Title: Faim, Fas apoptotic inhibitory molecule 1, Rattus norvegicus

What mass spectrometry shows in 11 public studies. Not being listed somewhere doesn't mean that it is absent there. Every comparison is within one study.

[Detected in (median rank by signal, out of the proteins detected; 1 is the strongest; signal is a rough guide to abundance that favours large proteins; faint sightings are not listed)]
* NR8383 cells  no. 2700 of 6000 (1 study)
* lateral septum  no. 2200 of 3800 (1 study)
* nucleus accumbens  no. 2500 of 4600 (1 study)
* oligodendrocyte precursor cells  no. 2400 of 3400 (1 study)
* medial prefrontal cortex  no. 2900 of 4500 (1 study)
* spinal cord  no. 3600 of 6000 (2 studies, 3200 to 3900)
* cultured neuronal cells  no. 3700 of 6300 (1 study)
* heart  no. 4100 of 6500 (2 studies, 3800 to 4300)
* cardiomyocytes  no. 3800 of 5500 (1 study)
* INS-1E cells  no. 6200 of 10000 (1 study)

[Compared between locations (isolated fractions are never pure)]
* cytoplasm vs total lysate, in Rattus norvegicus INS-1E cells: 2x higher (n=3)